Title: CHLRE_16g691800v5 – Flavodoxin-like domain-containing protein in Chlamydomonas reinhardtii

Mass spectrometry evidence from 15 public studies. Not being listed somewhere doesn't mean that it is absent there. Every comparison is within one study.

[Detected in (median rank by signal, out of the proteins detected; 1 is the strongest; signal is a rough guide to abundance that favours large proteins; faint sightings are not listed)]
• cultured cells | #1000 of 2600 (13 studies, middle half 750 to 1200)

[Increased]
• Chlamydomonas reinhardtii CC-4349 cells grown photoautotrophically | very low CO2 (24 h) vs high CO2, in wild type | 1.9× (n=6)
• Chlamydomonas reinhardtii CC-4349 cells grown photoautotrophically | very low CO2 (24 h) vs high CO2, in CP12 deletion mutant | 1.8× (n=6)

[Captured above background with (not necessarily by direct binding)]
• anti-HA pull-downs from Chlamydomonas reinhardtii cells | HA-tagged uL5 pull-down (chloramphenicol) vs untagged control pull-down | 8.6× (n=3)
• anti-HA pull-downs from Chlamydomonas reinhardtii cells | HA-tagged uS3 pull-down (chloramphenicol) vs wild-type untagged control pull-down | quantified only in uS3 chloramphenicol (n=3)
• anti-HA pull-downs of plastid ribosomes (uL5c-HA) from Chlamydomonas reinhardtii CC-1690 cells vs anti-HA pull-downs from Chlamydomonas reinhardtii CC-1690 cells without HA-tagged protein | uL5c-HA pull-down vs untagged control, both at 25 °C | 60× (n=3)
• anti-HA pull-downs of plastid ribosomes (uL5c-HA) from Chlamydomonas reinhardtii CC-1690 cells vs anti-HA pull-downs from Chlamydomonas reinhardtii CC-1690 cells without HA-tagged protein | uL5c-HA pull-down vs untagged control, both after 15 min at 40 °C | 27× (n=3)
• anti-HA pull-downs of plastid ribosomes (uL5c-HA) from Chlamydomonas reinhardtii CC-1690 cells vs anti-HA pull-downs from Chlamydomonas reinhardtii CC-1690 cells without HA-tagged protein | uL5c-HA pull-down vs untagged control, both after 180 min at 40 °C | 47× (n=3)